# Bos taurus DIABLO Diablo IAP-binding mitochondrial protein [Q2NL36]

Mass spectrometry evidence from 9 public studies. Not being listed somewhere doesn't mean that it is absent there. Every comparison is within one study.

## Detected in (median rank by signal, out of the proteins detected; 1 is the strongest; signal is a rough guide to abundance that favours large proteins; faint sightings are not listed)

• cumulus cells; no. 630 of 2100 (1 study)
• granulosa cells; no. 1300 of 4100 (1 study)
• sperm; no. 1100 of 2500 (1 study)
• testis; no. 1500 of 4400 (1 study)
• MDBK cells; no. 1400 of 3100 (1 study)
• MDBK cells (Bos taurus with Caprine alphaherpesvirus 1); no. 1500 of 3100 (1 study)
• kidney; no. 2000 of 5200 (1 study)
• arcuate nucleus; no. 2100 of 4300 (1 study)
• anterior pituitary; no. 2000 of 3800 (1 study)
• myoblasts; no. 2600 of 4800 (1 study)